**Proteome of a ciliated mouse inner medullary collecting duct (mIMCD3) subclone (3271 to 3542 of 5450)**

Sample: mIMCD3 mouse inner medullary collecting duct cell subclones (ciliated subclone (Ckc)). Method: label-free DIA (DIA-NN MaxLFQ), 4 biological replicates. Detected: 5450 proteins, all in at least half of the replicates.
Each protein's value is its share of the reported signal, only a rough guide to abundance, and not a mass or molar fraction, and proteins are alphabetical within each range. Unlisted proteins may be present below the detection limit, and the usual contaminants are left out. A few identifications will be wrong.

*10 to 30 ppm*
- Abhd14b Putative protein-lysine deacylase ABHD14B [Q8VCR7]
- Acsl5 Long-chain-fatty-acid--CoA ligase 5 [Q8JZR0]
- Acy1 Aminoacylase-1 [Q99JW2]
- Adgrg6 Adhesion G-protein coupled receptor G6 [Q6F3F9]
- Aif1l Allograft inflammatory factor 1-like [Q9EQX4]
- Akap1 A-kinase anchor protein 1, mitochondrial [O08715]
- Akr7a2 Aflatoxin B1 aldehyde reductase member 2 [Q8CG76]
- Alkbh5 RNA demethylase ALKBH5 [Q3TSG4]
- Alkbh7 Alpha-ketoglutarate-dependent dioxygenase alkB homolog 7, mitochondrial [Q9D6Z0]
- Als2 Alsin [Q920R0]
- Anapc2 Anaphase-promoting complex subunit 2 [Q8BZQ7]
- Ankzf1 tRNA endonuclease ANKZF1 [Q80UU1]
- Ap3s1 AP-3 complex subunit sigma-1 [Q9DCR2]
- Arfgef1 Brefeldin A-inhibited guanine nucleotide-exchange protein 1 [G3X9K3]
- Arhgap27 Rho GTPase-activating protein 27 [A2AB59]
- Arhgef1 Rho guanine nucleotide exchange factor 1 [Q61210]
- Arid4a AT-rich interactive domain-containing protein 4A [F8VPQ2]
- Arl15 ADP-ribosylation factor-like protein 15 [Q8BGR6]
- Armc6 Armadillo repeat-containing protein 6 [Q8BNU0]
- Ascc2 Activating signal cointegrator 1 complex subunit 2 [Q91WR3]
- Aspscr1 Tether containing UBX domain for GLUT4 [Q8VBT9]
- Atf1 Cyclic AMP-dependent transcription factor ATF-1 [P81269]
- Bccip BRCA2 and CDKN1A-interacting protein [Q9CWI3]
- Bckdk Branched-chain alpha-ketoacid dehydrogenase kinase [O55028]
- Birc6 Dual E2 ubiquitin-conjugating enzyme/E3 ubiquitin-protein ligase BIRC6 [O88738]
- Bloc1s4 Biogenesis of lysosome-related organelles complex 1 subunit 4 [Q8VED2]
- Brms1l Breast cancer metastasis-suppressor 1-like protein [Q3U1T3]
- Cand2 Cullin-associated NEDD8-dissociated protein 2 [Q6ZQ73]
- Ccdc134 Coiled-coil domain-containing protein 134 [Q8C7V8]
- Ccdc47 PAT complex subunit CCDC47 [Q9D024]
- Cdcp1 CUB domain-containing protein 1 [Q5U462]
- Cdkn2a Tumor suppressor ARF [Q64364]
- Celsr2 Cadherin EGF LAG seven-pass G-type receptor 2 [Q9R0M0]
- Cemip2 Cell surface hyaluronidase [Q5FWI3]
- Cep43 Centrosomal protein 43 [Q66JX5]
- Chd1 Chromodomain-helicase-DNA-binding protein 1 [P40201]
- Chd5 Chromodomain-helicase-DNA-binding protein 5 [A2A8L1]
- COA4 Cytochrome c oxidase assembly factor 4 homolog, mitochondrial [Q8BT51]
- Cog3 Conserved oligomeric Golgi complex subunit 3 [Q8CI04]
- Coq9 Ubiquinone biosynthesis protein COQ9, mitochondrial [Q8K1Z0]
- Cox15 Heme A synthase COX15 [Q8BJ03]
- Csk Tyrosine-protein kinase CSK [P41241]
- Csnk1g3 Casein kinase I isoform gamma-3 [Q8C4X2]
- Ctdp1 RNA polymerase II subunit A C-terminal domain phosphatase [Q7TSG2]
- Cwc25 Pre-mRNA-splicing factor CWC25 homolog [Q9DBF7]
- Cyb5b Cytochrome b5 type B [Q9CQX2]
- Dab2ip Disabled homolog 2-interacting protein [Q3UHC7]
- Dctn6 Dynactin subunit 6 [Q9WUB4]
- Dda1 DET1- and DDB1-associated protein 1 [Q9D9Z5]
- Ddhd2 Triacylglycerol hydrolase DDHD2 [Q80Y98]
- Ddt D-dopachrome decarboxylase [O35215]
- Dido1 Death-inducer obliterator 1 [Q8C9B9]
- Dip2b Disco-interacting protein 2 homolog B [Q3UH60]
- Dmac2l ATP synthase subunit s, mitochondrial [Q9CRA7]
- Dnajc17 DnaJ homolog subfamily C member 17 [Q91WT4]
- Dnajc24 DnaJ homolog subfamily C member 24 [Q91ZF0]
- Dnmbp Dynamin-binding protein [Q6TXD4]
- Dph5 Diphthine methyl ester synthase [Q9CWQ0]
- Dusp3 Dual specificity protein phosphatase 3 [Q9D7X3]
- Ece1 Endothelin-converting enzyme 1 [Q4PZA2]
- Eif2b2 Translation initiation factor eIF2B subunit beta [Q99LD9]
- Eif3g Eukaryotic translation initiation factor 3 subunit G [Q9Z1D1]
- Eif4enif1 Eukaryotic translation initiation factor 4E transporter [Q9EST3]
- Emc7 Endoplasmic reticulum membrane protein complex subunit 7 [Q9EP72]
- Eml2 Echinoderm microtubule-associated protein-like 2 [Q7TNG5]
- Enoph1 Enolase-phosphatase E1 [Q8BGB7]
- Erbb2 Receptor tyrosine-protein kinase erbB-2 [P70424]
- Erbin Erbin [Q80TH2]
- Erlec1 Endoplasmic reticulum lectin 1 [Q8VEH8]
- Esyt2 Extended synaptotagmin-2 [Q3TZZ7]
- Exoc2 Exocyst complex component 2 [Q9D4H1]
- Exoc4 Exocyst complex component 4 [O35382]
- Exoc7 Exocyst complex component 7 [O35250]
- Eya3 Protein phosphatase EYA3 [P97480]
- Fam168a Protein FAM168A [Q8BGZ2]
- Fancd2 Fanconi anemia group D2 protein homolog [Q80V62]
- Fastkd2 FAST kinase domain-containing protein 2, mitochondrial [Q922E6]
- Fbxo6 F-box only protein 6 [Q9QZN4]
- Fcsk L-fucose kinase [Q7TMC8]
- Fermt2 Fermitin family homolog 2 [Q8CIB5]
- Fhl1 Four and a half LIM domains protein 1 [P97447]
- Fntb Protein farnesyltransferase subunit beta [Q8K2I1]
- Fry Protein furry homolog [E9Q8I9]
- Fv1 Friend virus susceptibility protein 1 [P70213]
- Gatb Glutamyl-tRNA(Gln) amidotransferase subunit B, mitochondrial [Q99JT1]
- Gigyf1 GRB10-interacting GYF protein 1 [Q99MR1]
- Gins3 DNA replication complex GINS protein PSF3 [Q9CY94]
- Glyr1 Cytokine-like nuclear factor N-PAC [Q922P9]
- Gmpr2 GMP reductase 2 [Q99L27]
- Golga4 Golgin subfamily A member 4 [Q91VW5]
- Golph3l Golgi phosphoprotein 3-like [Q8R088]
- Gpc1 Glypican-1 [Q9QZF2]
- Gtf2b Transcription initiation factor IIB [P62915]
- Gtf2e1 General transcription factor IIE subunit 1 [Q9D0D5]
- Gtf3c1 General transcription factor 3C polypeptide 1 [Q8K284]
- Gtpbp10 GTP-binding protein 10 [Q8K013]
- H2-L/H2-D1 H-2 class I histocompatibility antigen, L-D alpha chain [P01897]
- Haus5 HAUS augmin-like complex subunit 5 [Q9D786]
- Hid1 Protein HID1 [Q8R1F6]
- Hip1r Huntingtin-interacting protein 1-related protein [Q9JKY5]
- Hira Protein HIRA [Q61666]
- Hmbs Porphobilinogen deaminase [P22907]
- Hmg20a High mobility group protein 20A [Q9DC33]
- Hoxb9 Homeobox protein Hox-B9 [P20615]
- Hp1bp3 Heterochromatin protein 1-binding protein 3 [Q3TEA8]
- Hpcal1 Hippocalcin-like protein 1 [P62748]
- Hs2st1 Heparan sulfate 2-O-sulfotransferase 1 [Q8R3H7]
- Hsdl1 Inactive hydroxysteroid dehydrogenase-like protein 1 [Q8BTX9]
- Hspa13 Heat shock 70 kDa protein 13 [Q8BM72]
- Igfbp2 Insulin-like growth factor-binding protein 2 [P47877]
- Isoc2a Isochorismatase domain-containing protein 2A [P85094]
- Itga5 Integrin alpha-5 [P11688]
- Kank2 KN motif and ankyrin repeat domain-containing protein 2 [Q8BX02]
- Kif14 Kinesin-like protein KIF14 [L0N7N1]
- Kif1c Kinesin-like protein KIF1C [O35071]
- Kif2a Kinesin-like protein KIF2A [P28740]
- Kif3a Kinesin-like protein KIF3A [P28741]
- Kin DNA/RNA-binding protein KIN17 [Q8K339]
- Lamb3 Laminin subunit beta-3 [Q61087]
- Ldlr Low-density lipoprotein receptor [P35951]
- Lgalsl Galectin-related protein [Q8VED9]
- Lias Lipoyl synthase, mitochondrial [Q99M04]
- Lsr Lipolysis-stimulated lipoprotein receptor [Q99KG5]
- Lzic Protein LZIC [Q8K3C3]
- Map1b Microtubule-associated protein 1B [P14873]
- Map4k5 Mitogen-activated protein kinase kinase kinase kinase 5 [Q8BPM2]
- Marcks Myristoylated alanine-rich C-kinase substrate [P26645]
- Mau2 MAU2 chromatid cohesion factor homolog [Q9D2X5]
- Mdc1 Mediator of DNA damage checkpoint protein 1 [Q5PSV9]
- Med1 Mediator of RNA polymerase II transcription subunit 1 [Q925J9]
- Med13 Mediator of RNA polymerase II transcription subunit 13 [Q5SWW4]
- Med14 Mediator of RNA polymerase II transcription subunit 14 [A2ABV5]
- Micu1 Calcium uptake protein 1, mitochondrial [Q8VCX5]
- Mlst8 Target of rapamycin complex subunit LST8 [Q9DCJ1]
- Mnat1 CDK-activating kinase assembly factor MAT1 [P51949]
- Mogs Mannosyl-oligosaccharide glucosidase [Q80UM7]
- Morc2a ATPase MORC2A [Q69ZX6]
- Mrpl40 Large ribosomal subunit protein mL40 [Q9Z2Q5]
- Myo6 Unconventional myosin-VI [Q64331]
- Naa35 N-alpha-acetyltransferase 35, NatC auxiliary subunit [Q6PHQ8]
- Ncaph2 Condensin-2 complex subunit H2 [Q8BSP2]
- Ndufa13 NADH dehydrogenase [ubiquinone] 1 alpha subcomplex subunit 13 [Q9ERS2]
- Nelfb Negative elongation factor B [Q8C4Y3]
- Nelfcd Negative elongation factor D [Q922L6]
- Nelfe Negative elongation factor E [P19426]
- Nipbl Nipped-B-like protein [Q6KCD5]
- Nkap NF-kappa-B-activating protein [Q9D0F4]
- Nkiras2 NF-kappa-B inhibitor-interacting Ras-like protein 2 [Q9CR56]
- Nmnat3 Nicotinamide/nicotinic acid mononucleotide adenylyltransferase 3 [Q99JR6]
- Nop53 Ribosome biogenesis protein NOP53 [Q8BK35]
- Npc1 NPC intracellular cholesterol transporter 1 [O35604]
- Nt5dc3 5'-nucleotidase domain-containing protein 3 [Q3UHB1]
- Os9 Protein OS-9 [Q8K2C7]
- Ostm1 Osteopetrosis-associated transmembrane protein 1 [Q8BGT0]
- Paat ATPase PAAT [Q9D2Q3]
- Paox Peroxisomal N(1)-acetyl-spermine/spermidine oxidase [Q8C0L6]
- Patl1 Protein PAT1 homolog 1 [Q3TC46]
- Paxbp1 PAX3- and PAX7-binding protein 1 [P58501]
- Pbxip1 Pre-B-cell leukemia transcription factor-interacting protein 1 [Q3TVI8]
- Pcbp3 Poly(rC)-binding protein 3 [P57722]
- Pdcd4 Programmed cell death protein 4 [Q61823]
- Pex16 Peroxisomal membrane protein PEX16 [Q91XC9]
- Pggt1b Geranylgeranyl transferase type-1 subunit beta [Q8BUY9]
- Pgpep1 Pyroglutamyl-peptidase 1 [Q9ESW8]
- Phc2 Polyhomeotic-like protein 2 [Q9QWH1]
- Pin4 Peptidyl-prolyl cis-trans isomerase NIMA-interacting 4 [Q9CWW6]
- Pitpna Phosphatidylinositol transfer protein alpha isoform [P53810]
- Plcg1 1-phosphatidylinositol 4,5-bisphosphate phosphodiesterase gamma-1 [Q62077]
- Plekha7 Pleckstrin homology domain-containing family A member 7 [Q3UIL6]
- Plekhh2 Pleckstrin homology domain-containing family H member 2 [Q8C115]
- Pmfbp1 Polyamine-modulated factor 1-binding protein 1 [Q9WVQ0]
- Pole DNA polymerase epsilon catalytic subunit A [Q9WVF7]
- Ppan Suppressor of SWI4 1 homolog [Q91YU8]
- Ppil2 RING-type E3 ubiquitin-protein ligase PPIL2 [Q9D787]
- Ppm1f Protein phosphatase 1F [Q8CGA0]
- Prim1 DNA primase small subunit [P20664]
- Prkcb Protein kinase C beta type [P68404]
- Prmt7 Protein arginine N-methyltransferase 7 [Q922X9]
- Psmg3 Proteasome assembly chaperone 3 [Q9CZH3]
- Ptgfrn Prostaglandin F2 receptor negative regulator [Q9WV91]
- Ptk2 Focal adhesion kinase 1 [P34152]
- Ptpn21 Tyrosine-protein phosphatase non-receptor type 21 [Q62136]
- Qrich1 Transcriptional regulator QRICH1 [Q3UA37]
- Qtrt2 Queuine tRNA-ribosyltransferase accessory subunit 2 [B8ZXI1]
- Rab33b Ras-related protein Rab-33B [O35963]
- Rabep2 Rab GTPase-binding effector protein 2 [Q91WG2]
- Rad51 DNA repair protein RAD51 homolog 1 [Q08297]
- Raf1 RAF proto-oncogene serine/threonine-protein kinase [Q99N57]
- Ramac RNA guanine-N7 methyltransferase activating subunit [Q9CQY2]
- Rbfox2 RNA binding protein fox-1 homolog 2 [Q8BP71]
- Rell1 RELT-like protein 1 [Q8K2J7]
- Rhod Rho-related GTP-binding protein RhoD [P97348]
- Rif1 Telomere-associated protein RIF1 [Q6PR54]
- Ripor1 Rho family-interacting cell polarization regulator 1 [Q68FE6]
- Rnf114 E3 ubiquitin-protein ligase RNF114 [Q9ET26]
- Rps27l Small ribosomal subunit protein eS27-like [Q6ZWY3]
- Rrp8 Ribosomal RNA-processing protein 8 [Q9DB85]
- Rtkn Rhotekin [Q8C6B2]
- Sarg Specifically androgen-regulated gene protein [Q8BI29]
- Sav1 Protein salvador homolog 1 [Q8VEB2]
- Scamp1 Secretory carrier-associated membrane protein 1 [Q8K021]
- Scrn2 Secernin-2 [Q8VCA8]
- Sephs1 Selenide, water dikinase 1 [Q8BH69]
- Sgpl1 Sphingosine-1-phosphate lyase 1 [Q8R0X7]
- Sh3bp1 SH3 domain-binding protein 1 [P55194]
- Sipa1l1 Signal-induced proliferation-associated 1-like protein 1 [Q8C0T5]
- Slc4a7 Sodium bicarbonate cotransporter 3 [Q8BTY2]
- Smarcad1 SWI/SNF-related matrix-associated actin-dependent regulator of chromatin subfamily A containing DEAD/H box 1 [Q04692]
- Smc5 Structural maintenance of chromosomes protein 5 [Q8CG46]
- Smg7 Nonsense-mediated mRNA decay factor SMG7 [Q5RJH6]
- Smpd1 Sphingomyelin phosphodiesterase [Q04519]
- Snf8 Vacuolar-sorting protein SNF8 [Q9CZ28]
- Spc24 Kinetochore protein Spc24 [Q9D083]
- Spc25 Kinetochore protein Spc25 [Q3UA16]
- Spin1 Spindlin-1 [Q61142]
- Spint1 Kunitz-type protease inhibitor 1 [Q9R097]
- Stat1 Signal transducer and activator of transcription 1 [P42225]
- Stat3 Signal transducer and activator of transcription 3 [P42227]
- Stat5b Signal transducer and activator of transcription 5B [P42232]
- Stx4 Syntaxin-4 [P70452]
- Taf2 Transcription initiation factor TFIID subunit 2 [Q8C176]
- Tagln Transgelin [P37804]
- Tbc1d1 TBC1 domain family member 1 [Q60949]
- Tbc1d10b TBC1 domain family member 10B [Q8BHL3]
- Tbc1d4 TBC1 domain family member 4 [Q8BYJ6]
- Tbce Tubulin-specific chaperone E [Q8CIV8]
- Tcf20 Transcription factor 20 [Q9EPQ8]
- Tgif1 Homeobox protein TGIF1 [P70284]
- Tgm2 Protein-glutamine gamma-glutamyltransferase 2 [P21981]
- Tiprl TIP41-like protein [Q8BH58]
- Tmem106b Transmembrane protein 106B [Q80X71]
- Tmem214 Transmembrane protein 214 [Q8BM55]
- Tmem87a Transmembrane protein 87A [Q8BXN9]
- Tns2 Tensin-2 [Q8CGB6]
- Toe1 Target of EGR1 protein 1 [Q9D2E2]
- Tom1l2 TOM1-like protein 2 [Q5SRX1]
- Tp53bp2 Apoptosis-stimulating of p53 protein 2 [Q8CG79]
- Tpbg Trophoblast glycoprotein [Q9Z0L0]
- Trim3 Tripartite motif-containing protein 3 [Q9R1R2]
- Trim56 E3 ubiquitin-protein ligase TRIM56 [Q80VI1]
- Trmt5 tRNA (guanine(37)-N(1))-methyltransferase [Q9D0C4]
- Tssc4 U5 small nuclear ribonucleoprotein TSSC4 [Q9JHE7]
- Tubgcp4 Gamma-tubulin complex component 4 [Q9D4F8]
- Twf2 Twinfilin-2 [Q9Z0P5]
- Ubr2 E3 ubiquitin-protein ligase UBR2 [Q6WKZ8]
- Ubr5 E3 ubiquitin-protein ligase UBR5 [Q80TP3]
- Uhrf1 E3 ubiquitin-protein ligase UHRF1 [Q8VDF2]
- Upf2 Regulator of nonsense transcripts 2 [A2AT37]
- Utp14a U3 small nucleolar RNA-associated protein 14 homolog A [Q640M1]
- Vamp3 Vesicle-associated membrane protein 3 [P63024]
- Vangl1 Vang-like protein 1 [Q80Z96]
- Vps26b Vacuolar protein sorting-associated protein 26B [Q8C0E2]
- Vps28 Vacuolar protein sorting-associated protein 28 homolog [Q9D1C8]
- Vps35l VPS35 endosomal protein-sorting factor-like [Q8BWQ6]
- Vps41 Vacuolar protein sorting-associated protein 41 homolog [Q5KU39]
- Vps53 Vacuolar protein sorting-associated protein 53 homolog [Q8CCB4]
- Vrk1 Serine/threonine-protein kinase VRK1 [Q80X41]
- Wasl Actin nucleation-promoting factor WASL [Q91YD9]
- Wdr11 WD repeat-containing protein 11 [Q8K1X1]
- Wdr4 tRNA (guanine-N(7)-)-methyltransferase non-catalytic subunit WDR4 [Q9EP82]
- Wdr45b WD repeat domain phosphoinositide-interacting protein 3 [Q9CR39]
- Wdr46 WD repeat-containing protein 46 [Q9Z0H1]
- Wfs1 Wolframin [P56695]
- Wwc2 Protein WWC2 [Q6NXJ0]
- Xpot Exportin-T [Q9CRT8]
- Yeats2 YEATS domain-containing protein 2 [Q3TUF7]
- Yeats4 YEATS domain-containing protein 4 [Q9CR11]
- Yipf3 Protein YIPF3 [Q3UDR8]
- Zmiz1 Zinc finger MIZ domain-containing protein 1 [Q6P1E1]
- Zmym2 Zinc finger MYM-type protein 2 [Q9CU65]
- Znf516 Zinc finger protein 516 [Q7TSH3]
- Zwilch Protein zwilch homolog [Q8R060]